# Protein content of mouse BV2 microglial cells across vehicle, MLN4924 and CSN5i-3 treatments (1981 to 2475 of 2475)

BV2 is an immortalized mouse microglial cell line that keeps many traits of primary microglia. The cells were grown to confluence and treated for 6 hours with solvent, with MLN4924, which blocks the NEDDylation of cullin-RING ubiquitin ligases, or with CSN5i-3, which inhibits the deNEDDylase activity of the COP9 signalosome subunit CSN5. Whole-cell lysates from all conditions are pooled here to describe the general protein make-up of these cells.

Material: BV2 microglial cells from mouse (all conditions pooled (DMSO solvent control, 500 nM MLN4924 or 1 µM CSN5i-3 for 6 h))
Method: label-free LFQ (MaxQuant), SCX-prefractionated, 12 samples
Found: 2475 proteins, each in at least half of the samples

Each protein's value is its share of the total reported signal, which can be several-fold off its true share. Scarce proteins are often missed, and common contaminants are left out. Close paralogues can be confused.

{"Gene name": "Slirp", "Share (ppm)": 12}
{"Gene name": "Rbm19", "Share (ppm)": 12}
{"Gene name": "Ccdc47", "Share (ppm)": 12}
{"Gene name": "Vcpip1", "Share (ppm)": 12}
{"Gene name": "Imp4", "Share (ppm)": 12}
{"Gene name": "Sirt2", "Share (ppm)": 12}
{"Gene name": "Acbd3", "Share (ppm)": 12}
{"Gene name": "Nsdhl", "Share (ppm)": 12}
{"Gene name": "Plekho2", "Share (ppm)": 12}
{"Gene name": "Rrp9", "Share (ppm)": 12}
{"Gene name": "Hint2", "Share (ppm)": 12}
{"Gene name": "Mrpl39", "Share (ppm)": 12}
{"Gene name": "Afg3l1", "Share (ppm)": 12}
{"Gene name": "Vps33a", "Share (ppm)": 12}
{"Gene name": "P4ha1", "Share (ppm)": 12}
{"Gene name": "Aven", "Share (ppm)": 12}
{"Gene name": "Rnf213", "Share (ppm)": 12}
{"Gene name": "Isoc1", "Share (ppm)": 12}
{"Gene name": "Srp14", "Share (ppm)": 12}
{"Gene name": "Necap1", "Share (ppm)": 12}
{"Gene name": "Ubxn4", "Share (ppm)": 12}
{"Gene name": "Bid", "Share (ppm)": 12}
{"Gene name": "Dnajc2", "Share (ppm)": 12}
{"Gene name": "Psmb9", "Share (ppm)": 12}
{"Gene name": "Cnpy3", "Share (ppm)": 12}
{"Gene name": "Pecr", "Share (ppm)": 12}
{"Gene name": "Tmed7", "Share (ppm)": 12}
{"Gene name": "Adprs", "Share (ppm)": 12}
{"Gene name": "Ptpn7", "Share (ppm)": 12}
{"Gene name": "Ranbp10", "Share (ppm)": 12}
{"Gene name": "Os9", "Share (ppm)": 12}
{"Gene name": "Arhgap30", "Share (ppm)": 12}
{"Gene name": "Rpf2", "Share (ppm)": 12}
{"Gene name": "Cwc15", "Share (ppm)": 12}
{"Gene name": "Slc7a5", "Share (ppm)": 12}
{"Gene name": "Tlr13", "Share (ppm)": 12}
{"Gene name": "Pccb", "Share (ppm)": 12}
{"Gene name": "Slc4a1ap", "Share (ppm)": 12}
{"Gene name": "Abcd2", "Share (ppm)": 12}
{"Gene name": "Pold1", "Share (ppm)": 12}
{"Gene name": "Itga5", "Share (ppm)": 12}
{"Gene name": "Mdn1", "Share (ppm)": 11}
{"Gene name": "Psmf1", "Share (ppm)": 11}
{"Gene name": "Far1", "Share (ppm)": 11}
{"Gene name": "Srp9", "Share (ppm)": 11}
{"Gene name": "Commd4", "Share (ppm)": 11}
{"Gene name": "Rbm15", "Share (ppm)": 11}
{"Gene name": "Srp19", "Share (ppm)": 11}
{"Gene name": "Nptn", "Share (ppm)": 11}
{"Gene name": "Aldh16a1", "Share (ppm)": 11}
{"Gene name": "Atg3", "Share (ppm)": 11}
{"Gene name": "Cpne3", "Share (ppm)": 11}
{"Gene name": "Tbc1d15", "Share (ppm)": 11}
{"Gene name": "Cybb", "Share (ppm)": 11}
{"Gene name": "Pus1", "Share (ppm)": 11}
{"Gene name": "Dock7", "Share (ppm)": 11}
{"Gene name": "Nxf1", "Share (ppm)": 11}
{"Gene name": "Ythdf3", "Share (ppm)": 11}
{"Gene name": "Vamp4", "Share (ppm)": 11}
{"Gene name": "Nelfa", "Share (ppm)": 11}
{"Gene name": "Cbx1", "Share (ppm)": 11}
{"Gene name": "Ilvbl", "Share (ppm)": 11}
{"Gene name": "Spag9", "Share (ppm)": 11}
{"Gene name": "Gtf2e1", "Share (ppm)": 11}
{"Gene name": "Ado", "Share (ppm)": 11}
{"Gene name": "Herc4", "Share (ppm)": 11}
{"Gene name": "Pgam5", "Share (ppm)": 11}
{"Gene name": "Casp3", "Share (ppm)": 11}
{"Gene name": "Fnbp4", "Share (ppm)": 11}
{"Gene name": "Acadvl", "Share (ppm)": 11}
{"Gene name": "Vamp3/Vamp2", "Share (ppm)": 11}
{"Gene name": "Oas3", "Share (ppm)": 11}
{"Gene name": "Cwf19l1", "Share (ppm)": 11}
{"Gene name": "Arfgap1", "Share (ppm)": 11}
{"Gene name": "Arap1", "Share (ppm)": 11}
{"Gene name": "Esf1", "Share (ppm)": 11}
{"Gene name": "Lypla2", "Share (ppm)": 11}
{"Gene name": "Golgb1", "Share (ppm)": 11}
{"Gene name": "Smarca4", "Share (ppm)": 11}
{"Gene name": "Lzic", "Share (ppm)": 11}
{"Gene name": "Vps50", "Share (ppm)": 11}
{"Gene name": "Cpsf7", "Share (ppm)": 11}
{"Gene name": "Phykpl", "Share (ppm)": 11}
{"Gene name": "Poldip3", "Share (ppm)": 11}
{"Gene name": "Mrpl19", "Share (ppm)": 11}
{"Gene name": "Nup58", "Share (ppm)": 11}
{"Gene name": "Dnmt1", "Share (ppm)": 11}
{"Gene name": "Pwp1", "Share (ppm)": 11}
{"Gene name": "Commd9", "Share (ppm)": 11}
{"Gene name": "Mrpl49", "Share (ppm)": 11}
{"Gene name": "Ciapin1", "Share (ppm)": 11}
{"Gene name": "Paf1", "Share (ppm)": 11}
{"Gene name": "Llph", "Share (ppm)": 11}
{"Gene name": "Erlin1", "Share (ppm)": 11}
{"Gene name": "Babam2", "Share (ppm)": 11}
{"Gene name": "Ttll12", "Share (ppm)": 11}
{"Gene name": "Esyt2", "Share (ppm)": 10}
{"Gene name": "Cstf3", "Share (ppm)": 10}
{"Gene name": "Pea15", "Share (ppm)": 10}
{"Gene name": "Mapk14", "Share (ppm)": 10}
{"Gene name": "Iscu", "Share (ppm)": 10}
{"Gene name": "Lsm6", "Share (ppm)": 10}
{"Gene name": "Carnmt1", "Share (ppm)": 10}
{"Gene name": "Abcg2", "Share (ppm)": 10}
{"Gene name": "Cyp20a1", "Share (ppm)": 10}
{"Gene name": "Snrpc", "Share (ppm)": 10}
{"Gene name": "Fahd2a", "Share (ppm)": 10}
{"Gene name": "Myo9b", "Share (ppm)": 10}
{"Gene name": "Ntpcr", "Share (ppm)": 10}
{"Gene name": "Sqor", "Share (ppm)": 10}
{"Gene name": "Dnttip2", "Share (ppm)": 10}
{"Gene name": "Kif3a", "Share (ppm)": 10}
{"Gene name": "Ddx51", "Share (ppm)": 10}
{"Gene name": "Eif4a2", "Share (ppm)": 10}
{"Gene name": "Zw10", "Share (ppm)": 10}
{"Gene name": "Tbc1d13", "Share (ppm)": 10}
{"Gene name": "Mtx1", "Share (ppm)": 10}
{"Gene name": "Sash3", "Share (ppm)": 10}
{"Gene name": "Tmco1", "Share (ppm)": 10}
{"Gene name": "Champ1", "Share (ppm)": 10}
{"Gene name": "Cul3", "Share (ppm)": 10}
{"Gene name": "Nup160", "Share (ppm)": 9.9}
{"Gene name": "Ddx49", "Share (ppm)": 9.9}
{"Gene name": "Vps11", "Share (ppm)": 9.7}
{"Gene name": "Msh2", "Share (ppm)": 9.7}
{"Gene name": "Amacr", "Share (ppm)": 9.7}
{"Gene name": "Serpinb9b", "Share (ppm)": 9.7}
{"Gene name": "Spart", "Share (ppm)": 9.7}
{"Gene name": "Wnk1", "Share (ppm)": 9.6}
{"Gene name": "Nt5c2", "Share (ppm)": 9.6}
{"Gene name": "Riox2", "Share (ppm)": 9.6}
{"Gene name": "Dhx29", "Share (ppm)": 9.6}
{"Gene name": "Bag2", "Share (ppm)": 9.6}
{"Gene name": "Hip1", "Share (ppm)": 9.6}
{"Gene name": "Mtx2", "Share (ppm)": 9.5}
{"Gene name": "Comt", "Share (ppm)": 9.5}
{"Gene name": "Hnrnph3", "Share (ppm)": 9.5}
{"Gene name": "Rpap3", "Share (ppm)": 9.5}
{"Gene name": "Dnph1", "Share (ppm)": 9.5}
{"Gene name": "Kif2a", "Share (ppm)": 9.4}
{"Gene name": "Camta2", "Share (ppm)": 9.4}
{"Gene name": "Gstz1", "Share (ppm)": 9.4}
{"Gene name": "Eif2b2", "Share (ppm)": 9.3}
{"Gene name": "Mrpl3", "Share (ppm)": 9.3}
{"Gene name": "Dctn4", "Share (ppm)": 9.3}
{"Gene name": "Rars2", "Share (ppm)": 9.3}
{"Gene name": "Cd81", "Share (ppm)": 9.3}
{"Gene name": "Rap1b", "Share (ppm)": 9.3}
{"Gene name": "Cebpb", "Share (ppm)": 9.3}
{"Gene name": "Cert1", "Share (ppm)": 9.3}
{"Gene name": "Papola", "Share (ppm)": 9.2}
{"Gene name": "Pi4ka", "Share (ppm)": 9.2}
{"Gene name": "Coa7", "Share (ppm)": 9.2}
{"Gene name": "Nup107", "Share (ppm)": 9.2}
{"Gene name": "Arfrp1", "Share (ppm)": 9.2}
{"Gene name": "Atg2b", "Share (ppm)": 9.1}
{"Gene name": "Srgap2", "Share (ppm)": 9.1}
{"Gene name": "Arf5", "Share (ppm)": 9.1}
{"Gene name": "Pdk3", "Share (ppm)": 9.1}
{"Gene name": "Gps1", "Share (ppm)": 9.1}
{"Gene name": "Tsg101", "Share (ppm)": 9.1}
{"Gene name": "Fyb1", "Share (ppm)": 9.1}
{"Gene name": "Tra2a", "Share (ppm)": 9.1}
{"Gene name": "Taok3", "Share (ppm)": 9}
{"Gene name": "Galns", "Share (ppm)": 9}
{"Gene name": "Seh1l", "Share (ppm)": 9}
{"Gene name": "Gemin5", "Share (ppm)": 9}
{"Gene name": "Acp6", "Share (ppm)": 9}
{"Gene name": "Was", "Share (ppm)": 9}
{"Gene name": "Lims1", "Share (ppm)": 9}
{"Gene name": "Nmd3", "Share (ppm)": 8.9}
{"Gene name": "Sun1", "Share (ppm)": 8.9}
{"Gene name": "Adnp", "Share (ppm)": 8.9}
{"Gene name": "Sin3a", "Share (ppm)": 8.9}
{"Gene name": "Dhrs7b", "Share (ppm)": 8.9}
{"Gene name": "Tbrg4", "Share (ppm)": 8.9}
{"Gene name": "Pals2", "Share (ppm)": 8.9}
{"Gene name": "Ubxn7", "Share (ppm)": 8.9}
{"Gene name": "Nhlrc3", "Share (ppm)": 8.8}
{"Gene name": "Srek1", "Share (ppm)": 8.8}
{"Gene name": "Snrpb2", "Share (ppm)": 8.8}
{"Gene name": "Stx5", "Share (ppm)": 8.8}
{"Gene name": "Gpx4", "Share (ppm)": 8.8}
{"Gene name": "Gatm", "Share (ppm)": 8.8}
{"Gene name": "Hmgb3", "Share (ppm)": 8.7}
{"Gene name": "Mrpl15", "Share (ppm)": 8.7}
{"Gene name": "Pin1", "Share (ppm)": 8.7}
{"Gene name": "Gigyf2", "Share (ppm)": 8.7}
{"Gene name": "Upf2", "Share (ppm)": 8.7}
{"Gene name": "Grk2/Grk3", "Share (ppm)": 8.6}
{"Gene name": "Lipa", "Share (ppm)": 8.6}
{"Gene name": "Rhot1", "Share (ppm)": 8.6}
{"Gene name": "Rab3gap2", "Share (ppm)": 8.6}
{"Gene name": "Exoc3", "Share (ppm)": 8.6}
{"Gene name": "Gatad2b", "Share (ppm)": 8.5}
{"Gene name": "Rif1", "Share (ppm)": 8.5}
{"Gene name": "Dgkz", "Share (ppm)": 8.5}
{"Gene name": "Usp15", "Share (ppm)": 8.5}
{"Gene name": "Cers2", "Share (ppm)": 8.5}
{"Gene name": "Pam16", "Share (ppm)": 8.5}
{"Gene name": "Lsm12", "Share (ppm)": 8.5}
{"Gene name": "Myo1d", "Share (ppm)": 8.4}
{"Gene name": "Mtm1", "Share (ppm)": 8.4}
{"Gene name": "Exosc3", "Share (ppm)": 8.4}
{"Gene name": "Lxn", "Share (ppm)": 8.4}
{"Gene name": "Cpd", "Share (ppm)": 8.4}
{"Gene name": "Crnkl1", "Share (ppm)": 8.4}
{"Gene name": "Commd8", "Share (ppm)": 8.4}
{"Gene name": "Polr1a", "Share (ppm)": 8.3}
{"Gene name": "Arhgef7", "Share (ppm)": 8.3}
{"Gene name": "Mrpl11", "Share (ppm)": 8.3}
{"Gene name": "Adissp", "Share (ppm)": 8.2}
{"Gene name": "Creb1", "Share (ppm)": 8.2}
{"Gene name": "Setd3", "Share (ppm)": 8.2}
{"Gene name": "Cpsf4", "Share (ppm)": 8.2}
{"Gene name": "Ccar2", "Share (ppm)": 8.2}
{"Gene name": "Plekho1", "Share (ppm)": 8.2}
{"Gene name": "Tbc1d5", "Share (ppm)": 8.2}
{"Gene name": "Gatad2a", "Share (ppm)": 8.1}
{"Gene name": "Raph1", "Share (ppm)": 8.1}
{"Gene name": "Ctr9", "Share (ppm)": 8.1}
{"Gene name": "Mttp", "Share (ppm)": 8.1}
{"Gene name": "Emc2", "Share (ppm)": 8.1}
{"Gene name": "Cog4", "Share (ppm)": 8.1}
{"Gene name": "Sart1", "Share (ppm)": 8}
{"Gene name": "Prps2", "Share (ppm)": 8}
{"Gene name": "Drg2", "Share (ppm)": 8}
{"Gene name": "Exoc1", "Share (ppm)": 8}
{"Gene name": "Golga2", "Share (ppm)": 7.9}
{"Gene name": "Ilk", "Share (ppm)": 7.9}
{"Gene name": "Rnasel", "Share (ppm)": 7.8}
{"Gene name": "Nckap1l", "Share (ppm)": 7.8}
{"Gene name": "Apbb1ip", "Share (ppm)": 7.8}
{"Gene name": "Elmo1", "Share (ppm)": 7.7}
{"Gene name": "Ptgr2", "Share (ppm)": 7.7}
{"Gene name": "Ttpal", "Share (ppm)": 7.7}
{"Gene name": "Nfkb2", "Share (ppm)": 7.7}
{"Gene name": "Nucb2", "Share (ppm)": 7.6}
{"Gene name": "Dlg1", "Share (ppm)": 7.6}
{"Gene name": "Kti12", "Share (ppm)": 7.6}
{"Gene name": "Aldh1b1", "Share (ppm)": 7.6}
{"Gene name": "Golga5", "Share (ppm)": 7.6}
{"Gene name": "Grpel2", "Share (ppm)": 7.6}
{"Gene name": "Efl1", "Share (ppm)": 7.6}
{"Gene name": "Pym1", "Share (ppm)": 7.5}
{"Gene name": "Chchd6", "Share (ppm)": 7.5}
{"Gene name": "Nudt8", "Share (ppm)": 7.5}
{"Gene name": "Rab21", "Share (ppm)": 7.5}
{"Gene name": "Ddx54", "Share (ppm)": 7.5}
{"Gene name": "Echdc3", "Share (ppm)": 7.4}
{"Gene name": "Ddx41", "Share (ppm)": 7.4}
{"Gene name": "Oxnad1", "Share (ppm)": 7.4}
{"Gene name": "Nae1", "Share (ppm)": 7.4}
{"Gene name": "Psmg4", "Share (ppm)": 7.3}
{"Gene name": "Usp8", "Share (ppm)": 7.3}
{"Gene name": "Ppp1r10", "Share (ppm)": 7.3}
{"Gene name": "Sec61a1", "Share (ppm)": 7.3}
{"Gene name": "Steap3", "Share (ppm)": 7.3}
{"Gene name": "Cpsf2", "Share (ppm)": 7.3}
{"Gene name": "Wipf1", "Share (ppm)": 7.2}
{"Gene name": "Cux1", "Share (ppm)": 7.2}
{"Gene name": "Faf1", "Share (ppm)": 7.1}
{"Gene name": "Hexim1", "Share (ppm)": 7.1}
{"Gene name": "Smndc1", "Share (ppm)": 7.1}
{"Gene name": "Nelfb", "Share (ppm)": 7.1}
{"Gene name": "Xpo5", "Share (ppm)": 7}
{"Gene name": "Myo1f", "Share (ppm)": 7}
{"Gene name": "Exosc4", "Share (ppm)": 7}
{"Gene name": "Osbp", "Share (ppm)": 6.9}
{"Gene name": "Mre11", "Share (ppm)": 6.9}
{"Gene name": "Apaf1", "Share (ppm)": 6.9}
{"Gene name": "Morc3", "Share (ppm)": 6.8}
{"Gene name": "Impa2", "Share (ppm)": 6.8}
{"Gene name": "Eloa", "Share (ppm)": 6.8}
{"Gene name": "Mtss1", "Share (ppm)": 6.8}
{"Gene name": "Ppp2r5e", "Share (ppm)": 6.8}
{"Gene name": "Cmtr1", "Share (ppm)": 6.8}
{"Gene name": "Pcmt1", "Share (ppm)": 6.8}
{"Gene name": "Arfip1", "Share (ppm)": 6.8}
{"Gene name": "Cpsf3", "Share (ppm)": 6.7}
{"Gene name": "Aim2", "Share (ppm)": 6.7}
{"Gene name": "Stard5", "Share (ppm)": 6.7}
{"Gene name": "Rock2", "Share (ppm)": 6.7}
{"Gene name": "Apobr", "Share (ppm)": 6.7}
{"Gene name": "Tmod1", "Share (ppm)": 6.7}
{"Gene name": "Commd7", "Share (ppm)": 6.7}
{"Gene name": "Tradd", "Share (ppm)": 6.7}
{"Gene name": "Gmpr", "Share (ppm)": 6.7}
{"Gene name": "Sh3kbp1", "Share (ppm)": 6.7}
{"Gene name": "Atrx", "Share (ppm)": 6.7}
{"Gene name": "Trio", "Share (ppm)": 6.6}
{"Gene name": "Ehbp1l1", "Share (ppm)": 6.6}
{"Gene name": "Zc3h11a", "Share (ppm)": 6.6}
{"Gene name": "Ddx31", "Share (ppm)": 6.6}
{"Gene name": "Ccz1", "Share (ppm)": 6.6}
{"Gene name": "Mrps6", "Share (ppm)": 6.5}
{"Gene name": "Ech1", "Share (ppm)": 6.5}
{"Gene name": "Fuca1", "Share (ppm)": 6.5}
{"Gene name": "Specc1", "Share (ppm)": 6.5}
{"Gene name": "Ctnnbl1", "Share (ppm)": 6.5}
{"Gene name": "Ddx24", "Share (ppm)": 6.4}
{"Gene name": "Dnaja3", "Share (ppm)": 6.4}
{"Gene name": "Ifrd2", "Share (ppm)": 6.4}
{"Gene name": "Polr2g", "Share (ppm)": 6.4}
{"Gene name": "Wdr11", "Share (ppm)": 6.3}
{"Gene name": "Wapl", "Share (ppm)": 6.3}
{"Gene name": "Pitpna", "Share (ppm)": 6.3}
{"Gene name": "Cryl1", "Share (ppm)": 6.3}
{"Gene name": "Ccdc88b", "Share (ppm)": 6.3}
{"Gene name": "Safb2", "Share (ppm)": 6.3}
{"Gene name": "Ppp4r1", "Share (ppm)": 6.3}
{"Gene name": "Slc37a2", "Share (ppm)": 6.2}
{"Gene name": "Trmt10c", "Share (ppm)": 6.2}
{"Gene name": "Lsg1", "Share (ppm)": 6.2}
{"Gene name": "Rwdd1", "Share (ppm)": 6.2}
{"Gene name": "Gmds", "Share (ppm)": 6.2}
{"Gene name": "Prim2", "Share (ppm)": 6.2}
{"Gene name": "Lancl1", "Share (ppm)": 6.2}
{"Gene name": "Cd300lf", "Share (ppm)": 6.2}
{"Gene name": "Rmc1", "Share (ppm)": 6.2}
{"Gene name": "Hycc1/Hycc2", "Share (ppm)": 6.1}
{"Gene name": "Mettl1", "Share (ppm)": 6.1}
{"Gene name": "Pno1", "Share (ppm)": 6.1}
{"Gene name": "Larp7", "Share (ppm)": 6.1}
{"Gene name": "Mrpl17", "Share (ppm)": 6.1}
{"Gene name": "Smpd4", "Share (ppm)": 6}
{"Gene name": "Cul1", "Share (ppm)": 6}
{"Gene name": "Sil1", "Share (ppm)": 5.9}
{"Gene name": "Ppm1f", "Share (ppm)": 5.9}
{"Gene name": "Add1", "Share (ppm)": 5.9}
{"Gene name": "Gys1", "Share (ppm)": 5.9}
{"Gene name": "Rpp38", "Share (ppm)": 5.9}
{"Gene name": "Utp6", "Share (ppm)": 5.9}
{"Gene name": "Ubap2", "Share (ppm)": 5.8}
{"Gene name": "Lnpep", "Share (ppm)": 5.8}
{"Gene name": "Adpgk", "Share (ppm)": 5.8}
{"Gene name": "Trim32", "Share (ppm)": 5.8}
{"Gene name": "Map2k4", "Share (ppm)": 5.8}
{"Gene name": "Ltv1", "Share (ppm)": 5.8}
{"Gene name": "Zc3h15", "Share (ppm)": 5.8}
{"Gene name": "Abitram", "Share (ppm)": 5.8}
{"Gene name": "Strn4", "Share (ppm)": 5.7}
{"Gene name": "Acad9", "Share (ppm)": 5.7}
{"Gene name": "Mrpl44", "Share (ppm)": 5.7}
{"Gene name": "Cds2", "Share (ppm)": 5.7}
{"Gene name": "Irf5", "Share (ppm)": 5.7}
{"Gene name": "Acsf3", "Share (ppm)": 5.7}
{"Gene name": "Dlgap4", "Share (ppm)": 5.7}
{"Gene name": "Ccdc51", "Share (ppm)": 5.7}
{"Gene name": "Hpf1", "Share (ppm)": 5.7}
{"Gene name": "Dhrs4", "Share (ppm)": 5.6}
{"Gene name": "Dr1", "Share (ppm)": 5.6}
{"Gene name": "Me1", "Share (ppm)": 5.6}
{"Gene name": "Rab5b", "Share (ppm)": 5.6}
{"Gene name": "Tp53rkb", "Share (ppm)": 5.5}
{"Gene name": "Exosc9", "Share (ppm)": 5.5}
{"Gene name": "Bcl2l13", "Share (ppm)": 5.5}
{"Gene name": "Pdxdc1", "Share (ppm)": 5.5}
{"Gene name": "Grcc10", "Share (ppm)": 5.5}
{"Gene name": "Zranb2", "Share (ppm)": 5.4}
{"Gene name": "Babam1", "Share (ppm)": 5.4}
{"Gene name": "Cald1", "Share (ppm)": 5.4}
{"Gene name": "Tefm", "Share (ppm)": 5.4}
{"Gene name": "Tnpo3", "Share (ppm)": 5.4}
{"Gene name": "Prp4k", "Share (ppm)": 5.4}
{"Gene name": "Ube3a", "Share (ppm)": 5.3}
{"Gene name": "Mov10", "Share (ppm)": 5.3}
{"Gene name": "Plod1", "Share (ppm)": 5.3}
{"Gene name": "Tubg2/Tubg1", "Share (ppm)": 5.3}
{"Gene name": "Mphosph10", "Share (ppm)": 5.3}
{"Gene name": "Chid1", "Share (ppm)": 5.2}
{"Gene name": "Lrrc57", "Share (ppm)": 5.2}
{"Gene name": "Sf3a2", "Share (ppm)": 5.2}
{"Gene name": "Exosc1", "Share (ppm)": 5.2}
{"Gene name": "Smpdl3b", "Share (ppm)": 5.2}
{"Gene name": "Chd2", "Share (ppm)": 5.2}
{"Gene name": "Arfgef3", "Share (ppm)": 5.2}
{"Gene name": "Pcid2", "Share (ppm)": 5.1}
{"Gene name": "Ric8a", "Share (ppm)": 5.1}
{"Gene name": "Hmga2", "Share (ppm)": 5.1}
{"Gene name": "Snapin", "Share (ppm)": 5.1}
{"Gene name": "Mta1", "Share (ppm)": 5.1}
{"Gene name": "Slc39a10", "Share (ppm)": 5}
{"Gene name": "Pikfyve", "Share (ppm)": 5}
{"Gene name": "Zc3hc1", "Share (ppm)": 5}
{"Gene name": "Entpd1", "Share (ppm)": 5}
{"Gene name": "Zfr", "Share (ppm)": 5}
{"Gene name": "Tns3", "Share (ppm)": 5}
{"Gene name": "Fhl3", "Share (ppm)": 5}
{"Gene name": "Pdia5", "Share (ppm)": 4.9}
{"Gene name": "Pacs1", "Share (ppm)": 4.9}
{"Gene name": "Fdx1", "Share (ppm)": 4.9}
{"Gene name": "Noc4l", "Share (ppm)": 4.9}
{"Gene name": "Bckdhb", "Share (ppm)": 4.8}
{"Gene name": "Mrpl38", "Share (ppm)": 4.8}
{"Gene name": "Ascc2", "Share (ppm)": 4.8}
{"Gene name": "Elp3", "Share (ppm)": 4.8}
{"Gene name": "Atg5", "Share (ppm)": 4.7}
{"Gene name": "Stam", "Share (ppm)": 4.7}
{"Gene name": "Ube2o", "Share (ppm)": 4.7}
{"Gene name": "Chtop", "Share (ppm)": 4.7}
{"Gene name": "Hdgfl2", "Share (ppm)": 4.6}
{"Gene name": "Gbf1", "Share (ppm)": 4.5}
{"Gene name": "Cd5", "Share (ppm)": 4.5}
{"Gene name": "Scaf11", "Share (ppm)": 4.5}
{"Gene name": "Tbck", "Share (ppm)": 4.5}
{"Gene name": "Smarce1", "Share (ppm)": 4.5}
{"Gene name": "Ylpm1", "Share (ppm)": 4.4}
{"Gene name": "Snx7", "Share (ppm)": 4.4}
{"Gene name": "Rheb", "Share (ppm)": 4.4}
{"Gene name": "Man2c1", "Share (ppm)": 4.4}
{"Gene name": "Tmem165", "Share (ppm)": 4.4}
{"Gene name": "Ndufaf7", "Share (ppm)": 4.4}
{"Gene name": "Rasa1", "Share (ppm)": 4.3}
{"Gene name": "Rnaset2b/Rnaset2a", "Share (ppm)": 4.3}
{"Gene name": "Abraxas2", "Share (ppm)": 4.3}
{"Gene name": "Rfc3", "Share (ppm)": 4.3}
{"Gene name": "Manba", "Share (ppm)": 4.3}
{"Gene name": "Cdk6", "Share (ppm)": 4.3}
{"Gene name": "Syngr1", "Share (ppm)": 4.2}
{"Gene name": "Akr1b8", "Share (ppm)": 4.2}
{"Gene name": "Yipf3", "Share (ppm)": 4.2}
{"Gene name": "Txnrd2", "Share (ppm)": 4.2}
{"Gene name": "Ndufa7", "Share (ppm)": 4.1}
{"Gene name": "Cdkn2aip", "Share (ppm)": 4.1}
{"Gene name": "Smc2", "Share (ppm)": 4.1}
{"Gene name": "Phpt1", "Share (ppm)": 4}
{"Gene name": "Cbx5", "Share (ppm)": 4}
{"Gene name": "Mrpl50", "Share (ppm)": 4}
{"Gene name": "Methig1", "Share (ppm)": 4}
{"Gene name": "Pik3r4", "Share (ppm)": 3.9}
{"Gene name": "Dync1li2", "Share (ppm)": 3.9}
{"Gene name": "Cnot2", "Share (ppm)": 3.8}
{"Gene name": "Macrod1", "Share (ppm)": 3.8}
{"Gene name": "Exoc2", "Share (ppm)": 3.7}
{"Gene name": "Hmgcs1", "Share (ppm)": 3.6}
{"Gene name": "Apmap", "Share (ppm)": 3.6}
{"Gene name": "Htt", "Share (ppm)": 3.6}
{"Gene name": "Nop9", "Share (ppm)": 3.6}
{"Gene name": "Ptpra", "Share (ppm)": 3.6}
{"Gene name": "Arfgap2", "Share (ppm)": 3.5}
{"Gene name": "Kmt2d", "Share (ppm)": 3.4}
{"Gene name": "Cog7", "Share (ppm)": 3.4}
{"Gene name": "Cul4a", "Share (ppm)": 3.4}
{"Gene name": "Las1l", "Share (ppm)": 3.4}
{"Gene name": "Setd1a", "Share (ppm)": 3.3}
{"Gene name": "Ints1", "Share (ppm)": 3.3}
{"Gene name": "Rprd2", "Share (ppm)": 3.3}
{"Gene name": "Rnps1", "Share (ppm)": 3.3}
{"Gene name": "Utp3", "Share (ppm)": 3.2}
{"Gene name": "Map1b", "Share (ppm)": 3.2}
{"Gene name": "Tmem214", "Share (ppm)": 3.2}
{"Gene name": "Ciao1", "Share (ppm)": 3.2}
{"Gene name": "Aak1", "Share (ppm)": 3.1}
{"Gene name": "Psme4", "Share (ppm)": 3.1}
{"Gene name": "Mtif2", "Share (ppm)": 3.1}
{"Gene name": "Sbno1", "Share (ppm)": 3.1}
{"Gene name": "Vamp7", "Share (ppm)": 3.1}
{"Gene name": "Mrpl46", "Share (ppm)": 3}
{"Gene name": "Pcnp", "Share (ppm)": 3}
{"Gene name": "Cog5", "Share (ppm)": 2.9}
{"Gene name": "Rida", "Share (ppm)": 2.9}
{"Gene name": "Casp7", "Share (ppm)": 2.9}
{"Gene name": "Dhx38", "Share (ppm)": 2.9}
{"Gene name": "Alkbh5", "Share (ppm)": 2.8}
{"Gene name": "Cwc22", "Share (ppm)": 2.8}
{"Gene name": "Nagpa", "Share (ppm)": 2.8}
{"Gene name": "Lrch1", "Share (ppm)": 2.7}
{"Gene name": "Ncdn", "Share (ppm)": 2.7}
{"Gene name": "Pik3cb", "Share (ppm)": 2.7}
{"Gene name": "Dhx37", "Share (ppm)": 2.7}
{"Gene name": "Tsen34", "Share (ppm)": 2.7}
{"Gene name": "Mospd2", "Share (ppm)": 2.6}
{"Gene name": "Wdfy2", "Share (ppm)": 2.6}
{"Gene name": "Stambp", "Share (ppm)": 2.6}
{"Gene name": "Dhrs7", "Share (ppm)": 2.6}
{"Gene name": "Acad10", "Share (ppm)": 2.5}
{"Gene name": "Sqle", "Share (ppm)": 2.5}
{"Gene name": "Sde2", "Share (ppm)": 2.4}
{"Gene name": "Knop1", "Share (ppm)": 2.4}
{"Gene name": "Arih1", "Share (ppm)": 2.4}
{"Gene name": "Ccdc9", "Share (ppm)": 2.3}
{"Gene name": "Aqr", "Share (ppm)": 2.3}
{"Gene name": "Eefsec", "Share (ppm)": 2.3}
{"Gene name": "Mrpl23", "Share (ppm)": 2.3}
{"Gene name": "Pld3", "Share (ppm)": 2.2}
{"Gene name": "Cyfip2", "Share (ppm)": 1.9}
{"Gene name": "Nkiras2", "Share (ppm)": 1.8}
{"Gene name": "Brat1", "Share (ppm)": 1.8}
{"Gene name": "Nvl", "Share (ppm)": 1.8}
{"Gene name": "Dennd1a", "Share (ppm)": 1.7}
{"Gene name": "Zfand2a", "Share (ppm)": 1.7}
{"Gene name": "Ckb", "Share (ppm)": 1.7}
{"Gene name": "Saal1", "Share (ppm)": 1.5}
{"Gene name": "Lonp2", "Share (ppm)": 1.4}